== pulmonary surfactant-associated protein C (SFTPC) in Sus scrofa [NP_001037998.1] ==

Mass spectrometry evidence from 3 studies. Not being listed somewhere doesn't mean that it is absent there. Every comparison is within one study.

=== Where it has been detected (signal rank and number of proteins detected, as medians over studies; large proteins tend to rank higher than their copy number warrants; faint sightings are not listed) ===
* lung — rank 740 of 4200 (2 studies, 320 to 1200)
* lung upper lobe — rank 1500 of 2900 (1 study)
* lung lower lobe — rank 1700 of 3200 (1 study)